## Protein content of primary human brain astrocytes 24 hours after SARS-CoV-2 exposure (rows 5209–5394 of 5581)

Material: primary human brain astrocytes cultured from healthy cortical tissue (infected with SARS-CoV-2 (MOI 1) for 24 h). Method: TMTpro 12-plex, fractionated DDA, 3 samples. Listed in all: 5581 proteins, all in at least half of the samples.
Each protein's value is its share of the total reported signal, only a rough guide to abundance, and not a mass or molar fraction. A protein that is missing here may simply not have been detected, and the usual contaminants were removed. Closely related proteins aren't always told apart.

5209. TSKU (Tsukushi) [Q8WUA8]; 3.5 ppm
5210. ACTR5 (Actin-related protein 5) [Q9H9F9]; 3.5 ppm
5211. RNF25 (E3 ubiquitin-protein ligase RNF25) [Q96BH1]; 3.5 ppm
5212. THSD4 (Thrombospondin type-1 domain-containing protein 4) [Q6ZMP0]; 3.5 ppm
5213. MACO1 (Macoilin) [Q8N5G2]; 3.5 ppm
5214. KCNMA1 (Calcium-activated potassium channel subunit alpha-1) [Q12791]; 3.5 ppm
5215. PRDM16 (Histone-lysine N-methyltransferase PRDM16) [Q9HAZ2]; 3.5 ppm
5216. HDDC2 (5'-deoxynucleotidase HDDC2) [Q7Z4H3]; 3.5 ppm
5217. D2HGDH (D-2-hydroxyglutarate dehydrogenase, mitochondrial) [Q8N465]; 3.5 ppm
5218. PPP3CC (Serine/threonine-protein phosphatase 2B catalytic subunit gamma isoform) [P48454]; 3.5 ppm
5219. DCBLD1 (Discoidin, CUB and LCCL domain-containing protein 1) [Q8N8Z6]; 3.5 ppm
5220. ARHGAP5 (Rho GTPase-activating protein 5) [Q13017]; 3.5 ppm
5221. PAPLN (Papilin) [O95428]; 3.5 ppm
5222. EIPR1 (EARP and GARP complex-interacting protein 1) [Q53HC9]; 3.5 ppm
5223. OSBPL10 (Oxysterol-binding protein-related protein 10) [Q9BXB5]; 3.4 ppm
5224. GAB1 (GRB2-associated-binding protein 1) [Q13480]; 3.4 ppm
5225. IFT27 (Intraflagellar transport protein 27 homolog) [Q9BW83]; 3.4 ppm
5226. ADD2 (Beta-adducin) [P35612]; 3.4 ppm
5227. HIRA (Protein HIRA) [P54198]; 3.4 ppm
5228. PCM1 (Pericentriolar material 1 protein) [Q15154]; 3.4 ppm
5229. RAC3 (Ras-related C3 botulinum toxin substrate 3) [P60763]; 3.4 ppm
5230. BCL7C (B-cell CLL/lymphoma 7 protein family member C) [Q8WUZ0]; 3.4 ppm
5231. MTFMT (Methionyl-tRNA formyltransferase, mitochondrial) [Q96DP5]; 3.4 ppm
5232. VPS50 (Syndetin) [Q96JG6]; 3.4 ppm
5233. CWC27 (Spliceosome-associated protein CWC27 homolog) [Q6UX04]; 3.4 ppm
5234. C6orf120 (UPF0669 protein C6orf120) [Q7Z4R8]; 3.4 ppm
5235. TRIP13 (Pachytene checkpoint protein 2 homolog) [Q15645]; 3.4 ppm
5236. METAP1D (Methionine aminopeptidase 1D, mitochondrial) [Q6UB28]; 3.4 ppm
5237. ZNF598 (E3 ubiquitin-protein ligase ZNF598) [Q86UK7]; 3.4 ppm
5238. SLC27A3 (Long-chain fatty acid transport protein 3) [Q5K4L6]; 3.4 ppm
5239. NUDT4 (Diphosphoinositol polyphosphate phosphohydrolase 2) [Q9NZJ9]; 3.4 ppm
5240. RILPL1 (RILP-like protein 1) [Q5EBL4]; 3.4 ppm
5241. SQLE (Squalene monooxygenase) [Q14534]; 3.3 ppm
5242. PCDHB12 (Protocadherin beta-12) [Q9Y5F1]; 3.3 ppm
5243. TTC39C (Tetratricopeptide repeat protein 39C) [Q8N584]; 3.3 ppm
5244. TNFRSF6B (Tumor necrosis factor receptor superfamily member 6B) [O95407]; 3.3 ppm
5245. PLPP6 (Polyisoprenoid diphosphate/phosphate phosphohydrolase PLPP6) [Q8IY26]; 3.3 ppm
5246. DDX49 (Probable ATP-dependent RNA helicase DDX49) [Q9Y6V7]; 3.3 ppm
5247. TTF2 (Transcription termination factor 2) [Q9UNY4]; 3.3 ppm
5248. KIF3B (Kinesin-like protein KIF3B) [O15066]; 3.3 ppm
5249. PARP2 (Poly [ADP-ribose] polymerase 2) [Q9UGN5]; 3.3 ppm
5250. POLR3E (DNA-directed RNA polymerase III subunit RPC5) [Q9NVU0]; 3.3 ppm
5251. CCDC43 (Coiled-coil domain-containing protein 43) [Q96MW1]; 3.3 ppm
5252. HOMER1 (Homer protein homolog 1) [Q86YM7]; 3.2 ppm
5253. GPN1 (GPN-loop GTPase 1) [Q9HCN4]; 3.2 ppm
5254. SBNO1 (Protein strawberry notch homolog 1) [A3KN83]; 3.2 ppm
5255. CDC42EP2 (Cdc42 effector protein 2) [O14613]; 3.2 ppm
5256. SLC25A51 (Mitochondrial nicotinamide adenine dinucleotide transporter SLC25A51) [Q9H1U9]; 3.2 ppm
5257. SERAC1 (Protein SERAC1) [Q96JX3]; 3.2 ppm
5258. ZNF850 (Zinc finger protein 850) [A8MQ14]; 3.2 ppm
5259. POLR3F (DNA-directed RNA polymerase III subunit RPC6) [Q9H1D9]; 3.2 ppm
5260. KLHL26 (Kelch-like protein 26) [Q53HC5]; 3.2 ppm
5261. ANKRD13A (Ankyrin repeat domain-containing protein 13A) [Q8IZ07]; 3.2 ppm
5262. MINDY3 (Ubiquitin carboxyl-terminal hydrolase MINDY-3) [Q9H8M7]; 3.2 ppm
5263. KIF1C (Kinesin-like protein KIF1C) [O43896]; 3.2 ppm
5264. SBF2 (Myotubularin-related protein 13) [Q86WG5]; 3.2 ppm
5265. DMXL1 (DmX-like protein 1) [Q9Y485]; 3.2 ppm
5266. COL2A1 (Collagen alpha-1(II) chain) [P02458]; 3.2 ppm
5267. MFAP3 (Microfibril-associated glycoprotein 3) [P55082]; 3.2 ppm
5268. MAP7D3 (MAP7 domain-containing protein 3) [Q8IWC1]; 3.2 ppm
5269. CPS1 (Carbamoyl-phosphate synthase [ammonia], mitochondrial) [P31327]; 3.2 ppm
5270. ABLIM3 (Actin-binding LIM protein 3) [O94929]; 3.2 ppm
5271. CNTNAP3B (Contactin-associated protein-like 3B) [Q96NU0]; 3.2 ppm
5272. HPS6 (BLOC-2 complex member HPS6) [Q86YV9]; 3.2 ppm
5273. MFSD5 (Molybdate-anion transporter) [Q6N075]; 3.2 ppm
5274. BCAS3 (BCAS3 microtubule associated cell migration factor) [Q9H6U6]; 3.1 ppm
5275. ZFC3H1 (Zinc finger C3H1 domain-containing protein) [O60293]; 3.1 ppm
5276. CCDC150 (Coiled-coil domain-containing protein 150) [Q8NCX0]; 3.1 ppm
5277. SAMD9L (Sterile alpha motif domain-containing protein 9-like) [Q8IVG5]; 3.1 ppm
5278. RPP38 (Ribonuclease P protein subunit p38) [P78345]; 3.1 ppm
5279. UBAP1 (Ubiquitin-associated protein 1) [Q9NZ09]; 3.1 ppm
5280. ANKHD1 (Ankyrin repeat and KH domain-containing protein 1) [Q8IWZ3]; 3.1 ppm
5281. SLC25A52 (Mitochondrial nicotinamide adenine dinucleotide transporter SLC25A52) [Q3SY17]; 3.1 ppm
5282. KATNAL1 (Katanin p60 ATPase-containing subunit A-like 1) [Q9BW62]; 3.1 ppm
5283. KIF13A (Kinesin-like protein KIF13A) [Q9H1H9]; 3.1 ppm
5284. DCHS1 (Protocadherin-16) [Q96JQ0]; 3.1 ppm
5285. FZD5 (Frizzled-5) [Q13467]; 3.1 ppm
5286. WDR89 (WD repeat-containing protein 89) [Q96FK6]; 3.1 ppm
5287. IFT25 (Intraflagellar transport protein 25 homolog) [Q9Y547]; 3.1 ppm
5288. LGALS7 (Galectin-7) [P47929]; 3.1 ppm
5289. STAG1 (Cohesin subunit SA-1) [Q8WVM7]; 3.1 ppm
5290. USP8 (Ubiquitin carboxyl-terminal hydrolase 8) [P40818]; 3.1 ppm
5291. PTPN13 (Tyrosine-protein phosphatase non-receptor type 13) [Q12923]; 3.1 ppm
5292. ARL5A (ADP-ribosylation factor-like protein 5A) [Q9Y689]; 3.1 ppm
5293. KIF1A (Kinesin-like protein KIF1A) [Q12756]; 3.1 ppm
5294. MVK (Mevalonate kinase) [Q03426]; 3.1 ppm
5295. SRCAP (Helicase SRCAP) [Q6ZRS2]; 3 ppm
5296. TAF6L (TAF6-like RNA polymerase II p300/CBP-associated factor-associated factor 65 kDa subunit 6L) [Q9Y6J9]; 3 ppm
5297. SEC61A2 (Protein transport protein Sec61 subunit alpha isoform 2) [Q9H9S3]; 3 ppm
5298. TMEM67 (Meckelin) [Q5HYA8]; 3 ppm
5299. PITPNM1 (Membrane-associated phosphatidylinositol transfer protein 1) [O00562]; 3 ppm
5300. HELZ (Probable helicase with zinc finger domain) [P42694]; 3 ppm
5301. PTBP2 (Polypyrimidine tract-binding protein 2) [Q9UKA9]; 3 ppm
5302. AMPH (Amphiphysin) [P49418]; 3 ppm
5303. FOXO3 (Forkhead box protein O3) [O43524]; 3 ppm
5304. AGO3 (Protein argonaute-3) [Q9H9G7]; 3 ppm
5305. SLC5A3 (Sodium/myo-inositol cotransporter) [P53794]; 3 ppm
5306. TNFRSF10D (Tumor necrosis factor receptor superfamily member 10D) [Q9UBN6]; 3 ppm
5307. FGD4 (FYVE, RhoGEF and PH domain-containing protein 4) [Q96M96]; 3 ppm
5308. IQSEC2 (IQ motif and SEC7 domain-containing protein 2) [Q5JU85]; 2.9 ppm
5309. FER (Tyrosine-protein kinase Fer) [P16591]; 2.9 ppm
5310. SLC25A19 (Mitochondrial thiamine pyrophosphate carrier) [Q9HC21]; 2.9 ppm
5311. SGPP1 (Sphingosine-1-phosphate phosphatase 1) [Q9BX95]; 2.9 ppm
5312. KDM4A (Lysine-specific demethylase 4A) [O75164]; 2.9 ppm
5313. ARMH3 (Armadillo-like helical domain-containing protein 3) [Q5T2E6]; 2.9 ppm
5314. POTEKP (Putative beta-actin-like protein 3) [Q9BYX7]; 2.9 ppm
5315. TTC38 (Tetratricopeptide repeat protein 38) [Q5R3I4]; 2.8 ppm
5316. GSK3A (Glycogen synthase kinase-3 alpha) [P49840]; 2.8 ppm
5317. LPIN1 (Phosphatidate phosphatase LPIN1) [Q14693]; 2.8 ppm
5318. IDI1 (Isopentenyl-diphosphate Delta-isomerase 1) [Q13907]; 2.8 ppm
5319. XPO4 (Exportin-4) [Q9C0E2]; 2.8 ppm
5320. SH3BGRL2 (SH3 domain-binding glutamic acid-rich-like protein 2) [Q9UJC5]; 2.8 ppm
5321. ATP1A2 (Sodium/potassium-transporting ATPase subunit alpha-2) [P50993]; 2.8 ppm
5322. METTL13 (eEF1A lysine and N-terminal methyltransferase) [Q8N6R0]; 2.8 ppm
5323. FN3KRP (Ketosamine-3-kinase) [Q9HA64]; 2.8 ppm
5324. CHAF1B (Chromatin assembly factor 1 subunit B) [Q13112]; 2.8 ppm
5325. PLXNA2 (Plexin-A2) [O75051]; 2.8 ppm
5326. RAD9A (Cell cycle checkpoint control protein RAD9A) [Q99638]; 2.8 ppm
5327. EPB41L1 (Band 4.1-like protein 1) [Q9H4G0]; 2.8 ppm
5328. LENG8 (Leukocyte receptor cluster member 8) [Q96PV6]; 2.7 ppm
5329. WDR91 (WD repeat-containing protein 91) [A4D1P6]; 2.7 ppm
5330. TRABD (TraB domain-containing protein) [Q9H4I3]; 2.7 ppm
5331. TLE5 (TLE family member 5) [Q08117]; 2.7 ppm
5332. AFG1L (AFG1-like ATPase) [Q8WV93]; 2.7 ppm
5333. SHPK (Sedoheptulokinase) [Q9UHJ6]; 2.7 ppm
5334. SERPINE2 (Glia-derived nexin) [P07093]; 2.7 ppm
5335. SETDB1 (Histone-lysine N-methyltransferase SETDB1) [Q15047]; 2.7 ppm
5336. TSC22D1 (TSC22 domain family protein 1) [Q15714]; 2.7 ppm
5337. ORC2 (Origin recognition complex subunit 2) [Q13416]; 2.7 ppm
5338. NEK7 (Serine/threonine-protein kinase Nek7) [Q8TDX7]; 2.7 ppm
5339. AKR1C2 (Aldo-keto reductase family 1 member C2) [P52895]; 2.7 ppm
5340. ADCY7 (Adenylate cyclase type 7) [P51828]; 2.7 ppm
5341. PRKD2 (Serine/threonine-protein kinase D2) [Q9BZL6]; 2.7 ppm
5342. SNX19 (Sorting nexin-19) [Q92543]; 2.7 ppm
5343. MTM1 (Myotubularin) [Q13496]; 2.7 ppm
5344. ELP4 (Elongator complex protein 4) [Q96EB1]; 2.7 ppm
5345. DHX8 (ATP-dependent RNA helicase DHX8) [Q14562]; 2.7 ppm
5346. FBXW11 (F-box/WD repeat-containing protein 11) [Q9UKB1]; 2.7 ppm
5347. VPS37B (Vacuolar protein sorting-associated protein 37B) [Q9H9H4]; 2.7 ppm
5348. CORO6 (Coronin-6) [Q6QEF8]; 2.6 ppm
5349. TENT4B (Terminal nucleotidyltransferase 4B) [Q8NDF8]; 2.6 ppm
5350. IQGAP3 (Ras GTPase-activating-like protein IQGAP3) [Q86VI3]; 2.6 ppm
5351. RBSN (Rabenosyn-5) [Q9H1K0]; 2.6 ppm
5352. PARG (Poly(ADP-ribose) glycohydrolase) [Q86W56]; 2.6 ppm
5353. ZNF83 (Zinc finger protein 83) [P51522]; 2.6 ppm
5354. NCCRP1 (F-box only protein 50) [Q6ZVX7]; 2.6 ppm
5355. NOCT (Nocturnin) [Q9UK39]; 2.6 ppm
5356. WRAP53 (Telomerase Cajal body protein 1) [Q9BUR4]; 2.6 ppm
5357. NKTR (NK-tumor recognition protein) [P30414]; 2.6 ppm
5358. ZSCAN2 (Zinc finger and SCAN domain-containing protein 2) [Q7Z7L9]; 2.6 ppm
5359. KIFC1 (Kinesin-like protein KIFC1) [Q9BW19]; 2.6 ppm
5360. ARL6 (ADP-ribosylation factor-like protein 6) [Q9H0F7]; 2.6 ppm
5361. MEX3A (RNA-binding protein MEX3A) [A1L020]; 2.6 ppm
5362. TRMT11 (tRNA (guanine(10)-N(2))-methyltransferase TRMT11) [Q7Z4G4]; 2.6 ppm
5363. ANAPC5 (Anaphase-promoting complex subunit 5) [Q9UJX4]; 2.5 ppm
5364. C1R (Complement C1r subcomponent) [P00736]; 2.5 ppm
5365. NTHL1 (Endonuclease III-like protein 1) [P78549]; 2.5 ppm
5366. BIRC2 (Baculoviral IAP repeat-containing protein 2) [Q13490]; 2.5 ppm
5367. SYT11 (Synaptotagmin-11) [Q9BT88]; 2.5 ppm
5368. KLF12 (Krueppel-like factor 12) [Q9Y4X4]; 2.5 ppm
5369. MSH3 (DNA mismatch repair protein Msh3) [P20585]; 2.5 ppm
5370. TEP1 (Telomerase protein component 1) [Q99973]; 2.5 ppm
5371. MDGA1 (MAM domain-containing glycosylphosphatidylinositol anchor protein 1) [Q8NFP4]; 2.5 ppm
5372. GALNT3 (Polypeptide N-acetylgalactosaminyltransferase 3) [Q14435]; 2.5 ppm
5373. IGSF3 (Immunoglobulin superfamily member 3) [O75054]; 2.5 ppm
5374. PRAG1 (Inactive tyrosine-protein kinase PRAG1) [Q86YV5]; 2.5 ppm
5375. ZNF300 (Zinc finger protein 300) [Q96RE9]; 2.4 ppm
5376. PLEKHA7 (Pleckstrin homology domain-containing family A member 7) [Q6IQ23]; 2.4 ppm
5377. SLC25A17 (Peroxisomal membrane protein PMP34) [O43808]; 2.4 ppm
5378. URI1 (Unconventional prefoldin RPB5 interactor 1) [O94763]; 2.4 ppm
5379. BCL7B (B-cell CLL/lymphoma 7 protein family member B) [Q9BQE9]; 2.4 ppm
5380. DICER1 (Endoribonuclease Dicer) [Q9UPY3]; 2.4 ppm
5381. CIAO3 (Cytosolic iron-sulfur assembly component 3) [Q9H6Q4]; 2.4 ppm
5382. PGPEP1 (Pyroglutamyl-peptidase 1) [Q9NXJ5]; 2.4 ppm
5383. TECPR2 (Tectonin beta-propeller repeat-containing protein 2) [O15040]; 2.4 ppm
5384. RAB3B (Ras-related protein Rab-3B) [P20337]; 2.4 ppm
5385. CGNL1 (Cingulin-like protein 1) [Q0VF96]; 2.4 ppm
5386. PTCD1 (Pentatricopeptide repeat-containing protein 1, mitochondrial) [O75127]; 2.4 ppm
5387. TSEN34 (tRNA-splicing endonuclease subunit Sen34) [Q9BSV6]; 2.4 ppm
5388. CIB1 (Calcium and integrin-binding protein 1) [Q99828]; 2.4 ppm
5389. AACS (Acetoacetyl-CoA synthetase) [Q86V21]; 2.4 ppm
5390. SEMA7A (Semaphorin-7A) [O75326]; 2.4 ppm
5391. TTC7A (Tetratricopeptide repeat protein 7A) [Q9ULT0]; 2.4 ppm
5392. DIAPH3 (Protein diaphanous homolog 3) [Q9NSV4]; 2.4 ppm
5393. DOCK3 (Dedicator of cytokinesis protein 3) [Q8IZD9]; 2.4 ppm
5394. NAA40 (N-alpha-acetyltransferase 40) [Q86UY6]; 2.4 ppm